# CHLRE_02g091100v5 (Ribosomal protein L15) in Chlamydomonas reinhardtii

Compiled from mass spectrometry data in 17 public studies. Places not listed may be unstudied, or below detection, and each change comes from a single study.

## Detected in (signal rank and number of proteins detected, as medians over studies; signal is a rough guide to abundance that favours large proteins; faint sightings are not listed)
- cultured cells [no. 390 of 2400 (14 studies, middle half 240 to 500)]

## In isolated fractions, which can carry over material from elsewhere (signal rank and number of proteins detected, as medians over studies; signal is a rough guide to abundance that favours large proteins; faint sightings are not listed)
- cultured cells, thylakoids [no. 220 of 2200 (1 study)]
- cultured cells, extracellular vesicles [no. 260 of 1400 (1 study)]
- cultured cells, membranes [no. 480 of 1800 (1 study)]

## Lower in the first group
- Chlamydomonas reinhardtii CC-4349 cells grown photoautotrophically; very low CO2 (24 h) vs high CO2, in wild type: 1.5x (n=6)